hemB (Delta-aminolevulinic acid dehydratase) in Pseudomonas aeruginosa

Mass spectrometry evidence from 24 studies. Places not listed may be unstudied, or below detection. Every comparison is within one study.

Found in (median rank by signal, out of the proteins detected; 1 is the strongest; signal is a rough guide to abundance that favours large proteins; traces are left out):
* cultured cells (Pseudomonas aeruginosa with Pseudomonas phage WCHPA-P1): rank 40 of 3400 (1 study)
* pellicle biofilm: rank 150 of 1800 (1 study)
* cultured cells: rank 240 of 2700 (16 studies, middle half 180 to 360)
* cultured cells (Pseudomonas aeruginosa with Pseudomonas phage phiKZ): rank 310 of 3000 (2 studies, 190 to 420)
* intracellular in epithelial cells (Pseudomonas aeruginosa with Homo sapiens): rank 410 of 4200 (1 study)

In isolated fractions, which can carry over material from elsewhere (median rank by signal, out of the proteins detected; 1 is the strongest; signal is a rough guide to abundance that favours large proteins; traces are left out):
* cultured cells, membranes: rank 190 of 3600 (1 study)
* cultured cells, extracellular vesicles: rank 160 of 1500 (2 studies, 120 to 190)
* cultured cells, culture medium: rank 140 of 590 (1 study)
* cultured cells, soluble fraction: rank 270 of 2200 (1 study)

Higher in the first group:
* Pseudomonas aeruginosa PA14 cultures | SsoPox W263I lactonase vs inactive SsoPox 5A8 | 4-fold (n=4)
* Pseudomonas aeruginosa PA14 cultures | SsoPox W263I plus GcL lactonases vs inactive SsoPox 5A8 | 3.5-fold (n=4)

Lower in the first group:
* Pseudomonas aeruginosa UCBPP-PA14 cells in MOPS minimal medium | transition to carbon starvation (immediately after switch) vs 48 h nitrogen starvation | 1.5-fold (n=4)
* Pseudomonas aeruginosa UCBPP-PA14 cells in MOPS minimal medium | nutrient-replete growth vs 48 h nitrogen starvation | 1.7-fold (n=4)